ZNF569 Zinc finger protein 569, Homo sapiens [Q5MCW4]

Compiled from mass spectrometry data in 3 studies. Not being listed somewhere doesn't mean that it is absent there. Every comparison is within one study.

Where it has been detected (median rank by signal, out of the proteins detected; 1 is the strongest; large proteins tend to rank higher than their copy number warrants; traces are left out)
iPSC-derived cardiomyocytes — no. 7000 of 11000 (1 study)

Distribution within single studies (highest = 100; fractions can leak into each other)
HCC1599 cells 100, HCC1937 cells 75, SUM185PE cells 73, MDA-MB-453 cells 70, down to BT-549 cells 53

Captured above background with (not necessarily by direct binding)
MBD3-3xFLAG pull-down vs untagged control pull-down [anti-FLAG pull-downs from nuclear extract of human induced pluripotent stem cells]: quantified only in MBD3-FLAG (n=3)